**nup43 Nucleoporin 43 in Danio rerio**

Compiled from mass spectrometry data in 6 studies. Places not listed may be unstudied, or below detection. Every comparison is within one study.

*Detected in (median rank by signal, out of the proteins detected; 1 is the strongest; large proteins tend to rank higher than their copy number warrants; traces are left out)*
- PAC2 cells	rank 2500 of 6400 (1 study)
- larval trunk	rank 3300 of 6800 (1 study)
- sperm	rank 2900 of 4700 (1 study)
- larva	rank 3400 of 6000 (1 study)
- liver	rank 3200 of 5200 (1 study)
- atrium	rank 3500 of 5300 (1 study)

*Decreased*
- day 18 (early stationary phase) vs day 7 (mid-exponential phase), in zebrafish PAC2 embryonic cell line cultured cells: 1.5-fold (n=3)